Title: TNF-α stimulation of human HaCaT keratinocytes

HaCaT keratinocytes were exposed to the inflammatory cytokine TNF-α at 10 ng/ml and compared with unstimulated cells. TNF-α signals mainly through NF-κB and induces antioxidant, antigen-presentation and inflammatory genes in skin cells, mimicking the inflamed environment of a wound. The study used this as a reference for comparing the effects of miR-146a-5p and miR-29a-3p inhibitors on the keratinocyte proteome.

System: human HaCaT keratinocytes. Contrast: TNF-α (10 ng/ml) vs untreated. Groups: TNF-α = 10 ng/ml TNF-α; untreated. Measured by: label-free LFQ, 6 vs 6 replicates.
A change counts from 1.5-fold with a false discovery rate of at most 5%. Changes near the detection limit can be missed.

Of 996 proteins tested, 6 were higher and 5 lower in “TNF-α” than in “untreated”.

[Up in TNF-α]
* SOD2 (Superoxide dismutase [Mn], mitochondrial) [P04179] | 5.5×
* B2M (Beta-2-microglobulin) [P61769] | 3.5×
* HLA-A (HLA class I histocompatibility antigen, A alpha chain) [P04439] | 2.6×
* PML (Protein PML) [P29590] | 2.1×
* LAMC2 (Laminin subunit gamma-2) [Q13753] | 1.6×
* BID (BH3-interacting domain death agonist) [P55957] | 1.6×

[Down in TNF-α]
* KRT4 (Keratin, type II cytoskeletal 4) [P19013] | 1.8×
* AHNAK2 (Protein AHNAK2) [Q8IVF2] | 1.6×
* KRT1 (Keratin, type II cytoskeletal 1) [P04264] | 1.6×
* AGR2 (Anterior gradient protein 2 homolog) [O95994] | 1.6×
* FLG (Filaggrin) [P20930] | 1.6×

Mitochondrial superoxide dismutase SOD2, a classic NF-κB target, shows the largest increase. β2-microglobulin, HLA-A and PML rise as well, all of which are cytokine-inducible. The laminin γ2 chain LAMC2 increases, while differentiation markers such as keratin 1, keratin 4 and filaggrin decrease.